Carbonyl reductase (NADPH) (APZ42_028163) in Daphnia magna [A0A0P5YQ07]

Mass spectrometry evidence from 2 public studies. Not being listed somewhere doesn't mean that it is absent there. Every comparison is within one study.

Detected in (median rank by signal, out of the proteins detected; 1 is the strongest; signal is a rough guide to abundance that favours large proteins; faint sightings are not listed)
gut [#67 of 5000 (1 study)]
whole organism [#170 of 2300 (1 study)]
whole body [#460 of 4400 (1 study)]